**Erythronic acid lactone**

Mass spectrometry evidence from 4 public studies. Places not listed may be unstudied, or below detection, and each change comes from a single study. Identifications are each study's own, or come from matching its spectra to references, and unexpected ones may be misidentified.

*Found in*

* heart (Mus musculus): 2 studies
* inflorescence (Arabidopsis thaliana): 1 study
* leaf (Arabidopsis thaliana): 1 study
* root (Arabidopsis thaliana): 1 study
* cerebellum (Homo sapiens): 1 study
* inferior temporal gyrus (Homo sapiens): 1 study
* liver (Mus musculus): 1 study